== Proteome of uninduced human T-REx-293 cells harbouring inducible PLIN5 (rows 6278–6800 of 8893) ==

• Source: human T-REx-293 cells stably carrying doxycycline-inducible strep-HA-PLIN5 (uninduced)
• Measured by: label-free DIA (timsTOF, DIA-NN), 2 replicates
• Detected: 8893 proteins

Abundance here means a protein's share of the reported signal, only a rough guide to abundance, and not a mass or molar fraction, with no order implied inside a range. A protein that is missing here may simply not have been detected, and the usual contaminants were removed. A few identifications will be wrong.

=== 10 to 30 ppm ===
• ABHD17B, Alpha/beta hydrolase domain-containing protein 17B
• ACVR2A, Activin receptor type-2A
• ADAM15, Disintegrin and metalloproteinase domain-containing protein 15
• ADAT1, tRNA-specific adenosine deaminase 1
• ADCK2, Uncharacterized aarF domain-containing protein kinase 2
• ADIPOR1, Adiponectin receptor protein 1
• AGRN, Agrin
• AHNAK2, Protein AHNAK2
• AHR, Aryl hydrocarbon receptor
• AIRIM, AFG2-interacting ribosome maturation factor
• AKAP13, A-kinase anchor protein 13
• ALAD, Delta-aminolevulinic acid dehydratase
• ALAS1, 5-aminolevulinate synthase, non-specific, mitochondrial
• ALG1L2, Putative glycosyltransferase ALG1L2
• AMD1, S-adenosylmethionine decarboxylase proenzyme
• AMOTL1, Angiomotin-like protein 1
• ANKH, Mineralization regulator ANKH
• ANKRD11, Ankyrin repeat domain-containing protein 11
• ANKRD26, Ankyrin repeat domain-containing protein 26
• ANKRD50, Ankyrin repeat domain-containing protein 50
• ANKRD54, Ankyrin repeat domain-containing protein 54
• ANKS6, Ankyrin repeat and SAM domain-containing protein 6
• AP4B1, AP-4 complex subunit beta-1
• APBB2, Amyloid beta precursor protein binding family B member 2
• APPBP2, Amyloid protein-binding protein 2
• ARFRP1, ADP-ribosylation factor-related protein 1
• ARHGAP12, Rho GTPase-activating protein 12
• ARHGAP27, Rho GTPase-activating protein 27
• ARHGAP39, Rho GTPase-activating protein 39
• ARL13B, ADP-ribosylation factor-like protein 13B
• ARL14EP, ARL14 effector protein
• ARL5A, ADP-ribosylation factor-like protein 5A
• ARSB, Arylsulfatase B
• ASTE1, Single-strand DNA endonuclease ASTE1
• ASXL2, Putative Polycomb group protein ASXL2
• ATAT1, Alpha-tubulin N-acetyltransferase 1
• ATG2A, Autophagy-related protein 2 homolog A
• ATL3, Atlastin-3
• ATP5PF, ATP synthase peripheral stalk subunit F6, mitochondrial
• ATPSCKMT, ATP synthase subunit C lysine N-methyltransferase
• ATXN1L, Ataxin-1-like
• BBS1, BBSome complex member BBS1
• BCL11A, BCL11 transcription factor A
• BCL2L12, Bcl-2-like protein 12
• BECN1, Beclin-1
• BET1L, BET1-like protein
• BLOC1S4, Biogenesis of lysosome-related organelles complex 1 subunit 4
• BMP7, Bone morphogenetic protein 7
• BOD1, Biorientation of chromosomes in cell division protein 1
• BOLA1, BolA-like protein 1
• BOLA3, BolA-like protein 3
• BRCA2, Breast cancer type 2 susceptibility protein
• BRWD1, Bromodomain and WD repeat-containing protein 1
• C1orf43, Protein C1orf43
• C3orf33, Protein C3orf33
• C3orf38, Uncharacterized protein C3orf38
• C8orf82, UPF0598 protein C8orf82
• CA13, Carbonic anhydrase 13
• CABLES1, CDK5 and ABL1 enzyme substrate 1
• CACNA2D2, Voltage-dependent calcium channel subunit alpha-2/delta-2
• CADPS2, Calcium-dependent secretion activator 2
• CAMK4, Calcium/calmodulin-dependent protein kinase type IV
• CAMKK2, Calcium/calmodulin-dependent protein kinase kinase 2
• CANT1, Soluble calcium-activated nucleotidase 1
• CBR4, 3-oxoacyl-[acyl-carrier-protein] reductase
• CCDC14, Coiled-coil domain-containing protein 14
• CCDC171, Coiled-coil domain-containing protein 171
• CCHCR1, Coiled-coil alpha-helical rod protein 1
• CCNT2, Cyclin-T2
• CCPG1, Cell cycle progression protein 1
• CD320, CD320 antigen
• CDR2L, Cerebellar degeneration-related protein 2-like
• CEBPB, CCAAT/enhancer-binding protein beta
• CENPN, Centromere protein N
• CENPO, Centromere protein O
• CENPP, Centromere protein P
• CEP152, Centrosomal protein of 152 kDa
• CEP63, Centrosomal protein of 63 kDa
• CEP78, Centrosomal protein of 78 kDa
• CFAP53, Cilia- and flagella-associated protein 53
• CGAS, Cyclic GMP-AMP synthase
• CHPF2, Chondroitin sulfate glucuronyltransferase
• CIC, Protein capicua homolog
• CISD3, CDGSH iron-sulfur domain-containing protein 3, mitochondrial
• CLDND1, Claudin domain-containing protein 1
• CLMN, Calmin
• CLSTN1, Calsyntenin-1
• CLYBL, Citramalyl-CoA lyase, mitochondrial
• CNK3/IPCEF1/CNKSR3, CNK3/IPCEF1 fusion protein
• CNOT6, CCR4-NOT transcription complex subunit 6
• CNTNAP1, Contactin-associated protein 1
• COL1A1, Collagen alpha-1(I) chain
• COL4A2, Collagen alpha-2(IV) chain
• COP1, E3 ubiquitin-protein ligase COP1
• CPLX1, Complexin-1
• CPS1, Carbamoyl-phosphate synthase [ammonia], mitochondrial
• CRAT, Carnitine O-acetyltransferase
• CRTC3, CREB-regulated transcription coactivator 3
• CSRP1, Cysteine and glycine-rich protein 1
• CXorf38, Uncharacterized protein CXorf38
• CYLD, Ubiquitin carboxyl-terminal hydrolase CYLD
• CYP2J2, Cytochrome P450 2J2
• CYP4X1, Cytochrome P450 4X1
• DAPK1, Death-associated protein kinase 1
• DAPK3, Death-associated protein kinase 3
• DCAF12, DDB1- and CUL4-associated factor 12
• DCAF4, DDB1- and CUL4-associated factor 4
• DDHD1, Phospholipase DDHD1
• DEAF1, Deformed epidermal autoregulatory factor 1 homolog
• DECR1, 2,4-dienoyl-CoA reductase [(3E)-enoyl-CoA-producing], mitochondrial
• DENND1A, DENN domain-containing protein 1A
• DHRS13, Dehydrogenase/reductase SDR family member 13
• DHX32, Putative pre-mRNA-splicing factor ATP-dependent RNA helicase DHX32
• DIPK1A, Divergent protein kinase domain 1A
• DIPK1B, Divergent protein kinase domain 1B
• DIS3L2, DIS3-like exonuclease 2
• DNAJB2, DnaJ homolog subfamily B member 2
• DNMBP, Dynamin-binding protein
• DOCK1, Dedicator of cytokinesis protein 1
• DOT1L, Histone-lysine N-methyltransferase, H3 lysine-79 specific
• DPH6, Diphthine--ammonia ligase
• DTX3, Probable E3 ubiquitin-protein ligase DTX3
• DVL1, Segment polarity protein dishevelled homolog DVL-1
• DYNC2I1, Cytoplasmic dynein 2 intermediate chain 1
• DYRK2, Dual specificity tyrosine-phosphorylation-regulated kinase 2
• EAF1, ELL-associated factor 1
• EDIL3, EGF-like repeat and discoidin I-like domain-containing protein 3
• EHBP1L1, EH domain-binding protein 1-like protein 1
• EHD3, EH domain-containing protein 3
• EIF2AK3, Eukaryotic translation initiation factor 2-alpha kinase 3
• ELOVL2, Very long chain fatty acid elongase 2
• ELOVL4, Very long chain fatty acid elongase 4
• EMC9, ER membrane protein complex subunit 9
• ENO3, Beta-enolase
• ENOSF1, Mitochondrial enolase superfamily member 1
• EPC1, Enhancer of polycomb homolog 1
• EPHX4, Epoxide hydrolase 4
• ERCC6, DNA excision repair protein ERCC-6
• ERF, ETS domain-containing transcription factor ERF
• FAAP24, Fanconi anemia core complex-associated protein 24
• FAM168A, Protein FAM168A
• FAM177A1, Protein FAM177A1
• FAM241B, Protein FAM241B
• FAM83B, Protein FAM83B
• FAM83H, Protein FAM83H
• FBXL12, F-box/LRR-repeat protein 12
• FBXO11, F-box only protein 11
• FBXO30, F-box only protein 30
• FBXO4, F-box only protein 4
• FBXO45, F-box/SPRY domain-containing protein 1
• FBXW5, F-box/WD repeat-containing protein 5
• FBXW8, F-box/WD repeat-containing protein 8
• FGF2, Fibroblast growth factor 2
• FGFR1OP2, FGFR1 oncogene partner 2
• FHIP2A, FHF complex subunit HOOK interacting protein 2A
• FIGNL1, Fidgetin-like protein 1
• FKBP7, Peptidyl-prolyl cis-trans isomerase FKBP7
• FLCN, Folliculin
• FMN2, Formin-2
• FMNL3, Formin-like protein 3
• FOSB, Protein FosB
• FOXP4, Forkhead box protein P4
• FRAS1, Extracellular matrix organizing protein FRAS1
• GABPB1, GA-binding protein subunit beta-1
• GAS2L3, GAS2-like protein 3
• GFPT2/GFPT1, Glutamine--fructose-6-phosphate aminotransferase [isomerizing] 2
• GLI3, Transcriptional activator GLI3
• GMPR, GMP reductase 1
• GNAZ, Guanine nucleotide-binding protein G(z) subunit alpha
• GPN2, GPN-loop GTPase 2
• H6PD, GDH/6PGL endoplasmic bifunctional protein
• HASPIN, Serine/threonine-protein kinase haspin
• HDAC4, Histone deacetylase 4
• HMBOX1, Homeobox-containing protein 1
• HMGCR, 3-hydroxy-3-methylglutaryl-coenzyme A reductase
• HOOK2, Protein Hook homolog 2
• HOXC9, Homeobox protein Hox-C9
• HOXD13, Homeobox protein Hox-D13
• HPS3, BLOC-2 complex member HPS3
• HSF1, Heat shock factor protein 1
• ICAM5, Intercellular adhesion molecule 5
• IFNGR1, Interferon gamma receptor 1
• IFT172, Intraflagellar transport protein 172 homolog
• IFT22, Intraflagellar transport protein 22 homolog
• IFT46, Intraflagellar transport protein 46 homolog
• IFT52, Intraflagellar transport protein 52 homolog
• IFT57, Intraflagellar transport protein 57 homolog
• IKZF3, Zinc finger protein Aiolos
• INO80, Chromatin-remodeling ATPase INO80
• INO80C, INO80 complex subunit C
• INTS8, Integrator complex subunit 8
• ITGA1, Integrin alpha-1
• ITGA8, Integrin alpha-8
• JAM3, Junctional adhesion molecule C
• KANK1, KN motif and ankyrin repeat domain-containing protein 1
• KANSL3, KAT8 regulatory NSL complex subunit 3
• KCTD10, BTB/POZ domain-containing adapter for CUL3-mediated RhoA degradation protein 3
• KCTD6, BTB/POZ domain-containing protein KCTD6
• KCTD9, BTB/POZ domain-containing protein KCTD9
• KDM1B, Lysine-specific histone demethylase 2
• KDM3A, Lysine-specific demethylase 3A
• KDM6B, Lysine-specific demethylase 6B
• KLHL11, Kelch-like protein 11
• KLHL26, Kelch-like protein 26
• KYAT1, Kynurenine--oxoglutarate transaminase 1
• LARP1B, La-related protein 1B
• LDB1, LIM domain-binding protein 1
• LGALS8, Galectin-8
• LHPP, Phospholysine phosphohistidine inorganic pyrophosphate phosphatase
• LIN54, Protein lin-54 homolog
• LIPT2, Octanoyl-[acyl-carrier-protein]:protein N-octanoyltransferase LIPT2, mitochondrial
• LPCAT4, Lysophospholipid acyltransferase LPCAT4
• LPIN2, Phosphatidate phosphatase LPIN2
• LRCH3, DISP complex protein LRCH3
• LRCH4, Leucine-rich repeat and calponin homology domain-containing protein 4
• LRFN3, Leucine-rich repeat and fibronectin type-III domain-containing protein 3
• LRIG3, Leucine-rich repeats and immunoglobulin-like domains protein 3
• LRP8, Low-density lipoprotein receptor-related protein 8
• LRRC8D, Volume-regulated anion channel subunit LRRC8D
• LSM11, U7 snRNA-associated Sm-like protein LSm11
• LSM7, U6 snRNA-associated Sm-like protein LSm7
• LZTR1, Leucine-zipper-like transcriptional regulator 1
• MAD2L1BP, MAD2L1-binding protein
• MANBAL, Protein MANBAL
• MANEAL, Glycoprotein endo-alpha-1,2-mannosidase-like protein
• MAP3K21, Mitogen-activated protein kinase kinase kinase 21
• MAPK7, Mitogen-activated protein kinase 7
• MAPKAPK2, MAP kinase-activated protein kinase 2
• MARCHF6, E3 ubiquitin-protein ligase MARCHF6
• MARCHF7, E3 ubiquitin-protein ligase MARCHF7
• MARVELD2, MARVEL domain-containing protein 2
• MAST3, Microtubule-associated serine/threonine-protein kinase 3
• MASTL, Serine/threonine-protein kinase greatwall
• MBIP, MAP3K12-binding inhibitory protein 1
• MBTPS1, Membrane-bound transcription factor site-1 protease
• MED26, Mediator of RNA polymerase II transcription subunit 26
• MED31, Mediator of RNA polymerase II transcription subunit 31
• MET, Hepatocyte growth factor receptor
• MEX3A, RNA-binding protein MEX3A
• MEX3D, RNA-binding protein MEX3D
• MFAP3, Microfibril-associated glycoprotein 3
• MFSD6, Major facilitator superfamily domain-containing protein 6
• MGRN1, E3 ubiquitin-protein ligase MGRN1
• MIEN1, Migration and invasion enhancer 1
• MIGA1, Mitoguardin 1
• MITD1, MIT domain-containing protein 1
• MKNK1, MAP kinase-interacting serine/threonine-protein kinase 1
• MLLT10, Protein AF-10
• MLLT3, Protein AF-9
• MLX, Max-like protein X
• MMACHC, Cyanocobalamin reductase / alkylcobalamin dealkylase
• MOB2, MOB kinase activator 2
• MPHOSPH9, M-phase phosphoprotein 9
• MSL3, MSL complex subunit 3
• MSLN, Mesothelin
• MTFMT, Methionyl-tRNA formyltransferase, mitochondrial
• MTFR2, Mitochondrial fission regulator 2
• MTG2, Mitochondrial ribosome-associated GTPase 2
• MTMR3, Phosphatidylinositol-3,5-bisphosphate 3-phosphatase MTMR3
• MTUS1, Microtubule-associated tumor suppressor 1
• MXRA7, Matrix-remodeling-associated protein 7
• MYD88, Myeloid differentiation primary response protein MyD88
• MYL4, Myosin light chain 4
• MYSM1, Deubiquitinase MYSM1
• N4BP1, NEDD4-binding protein 1
• NARF, Nuclear prelamin A recognition factor
• NAT1, Arylamine N-acetyltransferase 1
• NAT14, Probable N-acetyltransferase 14
• NBEAL2, Neurobeachin-like protein 2
• NDUFAB1, Acyl carrier protein, mitochondrial
• NEK1, Serine/threonine-protein kinase Nek1
• NEK3, Serine/threonine-protein kinase Nek3
• NEURL4, Neuralized-like protein 4
• NFKBIE, NF-kappa-B inhibitor epsilon
• NFRKB, Nuclear factor related to kappa-B-binding protein
• NHSL1, NHS-like protein 1
• NRBF2, Nuclear receptor-binding factor 2
• OAS3, 2'-5'-oligoadenylate synthase 3
• OBI1, ORC ubiquitin ligase 1
• OCM2/OCM, Oncomodulin-2
• ODF2, Outer dense fiber protein 2
• OSBP2, Oxysterol-binding protein 2
• OSBPL7, Oxysterol-binding protein-related protein 7
• OSTC, Oligosaccharyltransferase complex subunit OSTC
• OTUB2, Ubiquitin thioesterase OTUB2
• PAAT, ATPase PAAT
• PAFAH2, Platelet-activating factor acetylhydrolase 2, cytoplasmic
• PAG1, Phosphoprotein associated with glycosphingolipid-enriched microdomains 1
• PAM, Peptidyl-glycine alpha-amidating monooxygenase
• PAN3, PAN2-PAN3 deadenylation complex subunit PAN3
• PANK3, Pantothenate kinase 3
• PARP14, Protein mono-ADP-ribosyltransferase PARP14
• PARP16, Protein mono-ADP-ribosyltransferase PARP16
• PARS2, Probable proline--tRNA ligase, mitochondrial
• PCIF1, mRNA (2'-O-methyladenosine-N(6)-)-methyltransferase
• PCSK6, Proprotein convertase subtilisin/kexin type 6
• PDE5A, cGMP-specific 3',5'-cyclic phosphodiesterase
• PDLIM2, PDZ and LIM domain protein 2
• PDP1, [Pyruvate dehydrogenase [acetyl-transferring]]-phosphatase 1, mitochondrial
• PDP2, [Pyruvate dehydrogenase [acetyl-transferring]]-phosphatase 2, mitochondrial
• PEX12, Peroxisome assembly protein 12
• PEX19, Peroxisomal biogenesis factor 19
• PEX26, Peroxisome assembly protein 26
• PGAP4, GPI-N-acetylgalactosamine transferase PGAP4
• PGK2, Phosphoglycerate kinase 2
• PHACTR2, Phosphatase and actin regulator 2
• PHLDA3, Pleckstrin homology-like domain family A member 3
• PI4K2B, Phosphatidylinositol 4-kinase type 2-beta
• PICK1, PRKCA-binding protein
• PIGA, Phosphatidylinositol N-acetylglucosaminyltransferase subunit A
• PIGN, GPI ethanolamine phosphate transferase 1
• PIGQ, Phosphatidylinositol N-acetylglucosaminyltransferase subunit Q
• PIKFYVE, 1-phosphatidylinositol 3-phosphate 5-kinase
• PLCB4, 1-phosphatidylinositol 4,5-bisphosphate phosphodiesterase beta-4
• PLCH1, 1-phosphatidylinositol 4,5-bisphosphate phosphodiesterase eta-1
• PLCL2, Inactive phospholipase C-like protein 2
• PLD1, Phospholipase D1
• PLD6, Mitochondrial cardiolipin hydrolase
• PLEKHG3, Pleckstrin homology domain-containing family G member 3
• PLEKHM2, Pleckstrin homology domain-containing family M member 2
• PMAIP1, Phorbol-12-myristate-13-acetate-induced protein 1
• POGK, Pogo transposable element with KRAB domain
• POLR2M, DNA-directed RNA polymerase II subunit GRINL1A
• POMGNT1, Protein O-linked-mannose beta-1,2-N-acetylglucosaminyltransferase 1
• PPCDC, Phosphopantothenoylcysteine decarboxylase
• PPM1E, Protein phosphatase 1E
• PPM1H, Protein phosphatase 1H
• PPM1L, Protein phosphatase 1L
• PPP1R11, E3 ubiquitin-protein ligase PPP1R11
• PPP1R35, Protein phosphatase 1 regulatory subunit 35
• PPP2R3C, Serine/threonine-protein phosphatase 2A regulatory subunit B'' subunit gamma
• PPP3CC, Serine/threonine-protein phosphatase 2B catalytic subunit gamma isoform
• PPP3R1, Calcineurin subunit B type 1
• PPTC7, Protein phosphatase PTC7 homolog
• PRDM15, PR domain zinc finger protein 15
• PRDM2, PR domain zinc finger protein 2
• PRELID3B, PRELI domain containing protein 3B
• PRICKLE3, Prickle planar cell polarity protein 3
• PRKCH, Protein kinase C eta type
• PRKD1, Serine/threonine-protein kinase D1
• PRKD2, Serine/threonine-protein kinase D2
• PRMT6, Protein arginine N-methyltransferase 6
• PTPN12, Tyrosine-protein phosphatase non-receptor type 12
• PTPRA, Receptor-type tyrosine-protein phosphatase alpha
• PTPRS, Receptor-type tyrosine-protein phosphatase S
• PTS, 6-pyruvoyl tetrahydrobiopterin synthase
• PXK, PX domain-containing protein kinase-like protein
• PXN, Paxillin
• QPRT, Nicotinate-nucleotide pyrophosphorylase [carboxylating]
• QSOX1, Sulfhydryl oxidase 1
• RAB11FIP2, Rab11 family-interacting protein 2
• RAB22A, Ras-related protein Rab-22A
• RAB27A, Ras-related protein Rab-27A
• RAB6D/RAB6C, Ras-related protein Rab-6D
• RABIF, Guanine nucleotide exchange factor MSS4
• RADX, RPA-related protein RADX
• RASSF8, Ras association domain-containing protein 8
• RBAK, RB-associated KRAB zinc finger protein
• RBM23, Probable RNA-binding protein 23
• RBM47, RNA-binding protein 47
• RBMS2, RNA-binding motif, single-stranded-interacting protein 2
• RCAN1, Calcipressin-1
• RECQL4, ATP-dependent DNA helicase Q4
• REEP3, Receptor expression-enhancing protein 3
• REL, Proto-oncogene c-Rel
• RERE, Arginine-glutamic acid dipeptide repeats protein
• RFWD3, E3 ubiquitin-protein ligase RFWD3
• RFX7, DNA-binding protein RFX7
• RGS19, Regulator of G-protein signaling 19
• RIC8B, Chaperone Ric-8B
• RIGI, Antiviral innate immune response receptor RIG-I
• RND3, Rho-related GTP-binding protein RhoE
• RNF115, E3 ubiquitin-protein ligase RNF115
• RNF121, E3 ubiquitin ligase RNF121
• RNF169, E3 ubiquitin-protein ligase RNF169
• RNF34, E3 ubiquitin-protein ligase RNF34
• RNF6, E3 ubiquitin-protein ligase RNF6
• ROMO1, Reactive oxygen species modulator 1
• ROR2, Tyrosine-protein kinase transmembrane receptor ROR2
• RPE, Ribulose-phosphate 3-epimerase
• RPGRIP1L, Protein fantom
• RPS6KA4, Ribosomal protein S6 kinase alpha-4
• RPUSD4, Pseudouridylate synthase RPUSD4, mitochondrial
• RREB1, Ras-responsive element-binding protein 1
• RTTN, Rotatin
• RUNX2, Runt-related transcription factor 2
• RWDD2B, RWD domain-containing protein 2B
• SAP30, Histone deacetylase complex subunit SAP30
• SARAF, Store-operated calcium entry-associated regulatory factor
• SCAP, Sterol regulatory element-binding protein cleavage-activating protein
• SCN3A, Sodium channel protein type 3 subunit alpha
• SCNM1, Sodium channel modifier 1
• SCRN2, Secernin-2
• SDHAF2, Succinate dehydrogenase assembly factor 2, mitochondrial
• SDK1, Protein sidekick-1
• SDK2, Protein sidekick-2
• SEC14L2, SEC14-like protein 2
• SEC14L4, SEC14-like protein 4
• SEMA6A, Semaphorin-6A
• SEPHS2, Selenide, water dikinase 2
• SGK3, Serine/threonine-protein kinase Sgk3
• SGO1, Shugoshin 1
• SIKE1, Suppressor of IKBKE 1
• SINHCAF, SIN3-HDAC complex-associated factor
• SIRPA, Tyrosine-protein phosphatase non-receptor type substrate 1
• SIRT7, NAD-dependent protein deacetylase sirtuin-7
• SLC12A4, Solute carrier family 12 member 4
• SLC15A4, Solute carrier family 15 member 4
• SLC20A1, Sodium-dependent phosphate transporter 1
• SLC23A2, Solute carrier family 23 member 2
• SLC29A2, Equilibrative nucleoside transporter 2
• SLC38A10, Solute carrier family 38 member 10
• SLC46A1, Proton-coupled folate transporter
• SLC47A1, Multidrug and toxin extrusion protein 1
• SLC4A4, Electrogenic sodium bicarbonate cotransporter 1
• SLC6A8, Sodium- and chloride-dependent creatine transporter 1
• SLC9A1, Sodium/hydrogen exchanger 1
• SMAD9/SMAD1/SMAD5, Mothers against decapentaplegic homolog 9
• SMARCAL1, SWI/SNF-related matrix-associated actin-dependent regulator of chromatin subfamily A-like protein 1
• SMIM13, Small integral membrane protein 13
• SMYD3, Histone-lysine N-methyltransferase SMYD3
• SNX24, Sorting nexin-24
• SOS1, Son of sevenless homolog 1
• SPIRE1, Protein spire homolog 1
• SQLE, Squalene monooxygenase
• SRR, Serine racemase
• ST3GAL4, CMP-N-acetylneuraminate-beta-galactosamide-alpha-2,3-sialyltransferase 4
• ST7, Suppressor of tumorigenicity 7 protein
• STEAP2, Metalloreductase STEAP2
• STIM2, Stromal interaction molecule 2
• STK11, Serine/threonine-protein kinase STK11
• STK33, Serine/threonine-protein kinase 33
• STXBP5, Syntaxin-binding protein 5
• SUPT20H, Transcription factor SPT20 homolog
• SUPT3H, Transcription initiation protein SPT3 homolog
• SUSD5, Sushi domain-containing protein 5
• SYNRG, Synergin gamma
• SYP, Synaptophysin
• TAF3, Transcription initiation factor TFIID subunit 3
• TATDN3, Deoxyribonuclease TATDN3
• TBC1D25, TBC1 domain family member 25
• TCEAL3, Transcription elongation factor A protein-like 3
• TCP11L2, T-complex protein 11-like protein 2
• TCTN3, Tectonic-3
• TENT2, Poly(A) RNA polymerase GLD2
• TESC, Calcineurin B homologous protein 3
• TFE3, Transcription factor E3
• TGFBR1, TGF-beta receptor type-1
• THAP4, Peroxynitrite isomerase THAP4
• THUMPD2, U6 snRNA (guanine-N(2))-methyltransferase THUMPD2
• TIMM8A, Mitochondrial import inner membrane translocase subunit Tim8 A
• TIMM9, Mitochondrial import inner membrane translocase subunit Tim9
• TM7SF3, Transmembrane 7 superfamily member 3
• TMEM104, Transmembrane protein 104
• TMEM128, Transmembrane protein 128
• TMEM131, Transmembrane protein 131
• TMEM161A, Transmembrane protein 161A
• TMEM223, Transmembrane protein 223
• TMEM242, Transmembrane protein 242
• TMOD2, Tropomodulin-2
• TNKS, Poly [ADP-ribose] polymerase tankyrase-1
• TNRC6C, Trinucleotide repeat-containing gene 6C protein
• TP73, Tumor protein p73
• TPGS1, Tubulin polyglutamylase complex subunit 1
• TPRN, Taperin
• TRADD, Tumor necrosis factor receptor type 1-associated DEATH domain protein
• TRAF4, TNF receptor-associated factor 4
• TRAPPC10, Trafficking protein particle complex subunit 10
• TRIM21, E3 ubiquitin-protein ligase TRIM21
• TRIM49C, Tripartite motif-containing protein 49C
• TRIP10, Cdc42-interacting protein 4
• TRMT61B, tRNA (adenine(58)-N(1))-methyltransferase, mitochondrial
• TTC17, Tetratricopeptide repeat protein 17
• TTC39C, Tetratricopeptide repeat protein 39C
• TTL, Tubulin--tyrosine ligase
• TTLL4, Tubulin monoglutamylase TTLL4
• TUSC3, Dolichyl-diphosphooligosaccharide--protein glycosyltransferase subunit TUSC3
• TUT1, Speckle targeted PIP5K1A-regulated poly(A) polymerase
• TXNRD3, Thioredoxin reductase 3
• UBE2E2, Ubiquitin-conjugating enzyme E2 E2
• UBOX5, RING finger protein 37
• UGCG, Ceramide glucosyltransferase
• UQCC6, Ubiquinol-cytochrome c reductase complex assembly factor 6
• USP28, Ubiquitin carboxyl-terminal hydrolase 28
• USP54, Ubiquitin carboxyl-terminal hydrolase 54
• VEZF1, Vascular endothelial zinc finger 1
• VPS13D, Intermembrane lipid transfer protein VPS13D
• VPS41, Vacuolar protein sorting-associated protein 41 homolog
• WASH3P/WASH2P, Putative WAS protein family homolog 3
• WDR59, GATOR2 complex protein WDR59
• WDR89, WD repeat-containing protein 89
• YAE1, Protein YAE1 homolog
• YAF2, YY1-associated factor 2
• ZBTB17, Zinc finger and BTB domain-containing protein 17
• ZCCHC10, Zinc finger CCHC domain-containing protein 10
• ZCCHC4, rRNA N(6)-adenosine-methyltransferase ZCCHC4
• ZDHHC13, Palmitoyltransferase ZDHHC13
• ZDHHC2, Palmitoyltransferase ZDHHC2
• ZER1, Protein zer-1 homolog
• ZFP62, Zinc finger protein 62 homolog
• ZFYVE1, Zinc finger FYVE domain-containing protein 1
• ZNF131, Zinc finger protein 131
• ZNF146, Zinc finger protein OZF
• ZNF217, Zinc finger protein 217
• ZNF239, Zinc finger protein 239
• ZNF275, Zinc finger protein 275
• ZNF316, Zinc finger protein 316
• ZNF385A, Zinc finger protein 385A
• ZNF462, Zinc finger protein 462
• ZNF483, Zinc finger protein 483
• ZNF485, Zinc finger protein 485
• ZNF516, Zinc finger protein 516
• ZNF568, Zinc finger protein 568
• ZNF576, Zinc finger protein 576
• ZNF580, Zinc finger protein 580
• ZNF608, Zinc finger protein 608
• ZNF66, Zinc finger protein 66
• ZNF706, Zinc finger protein 706
• ZNF850, Zinc finger protein 850
• ZNFX1, NFX1-type zinc finger-containing protein 1
• ZNRF2, E3 ubiquitin-protein ligase ZNRF2
• ZSCAN25, Zinc finger and SCAN domain-containing protein 25
• ZUP1, Zinc finger-containing ubiquitin peptidase 1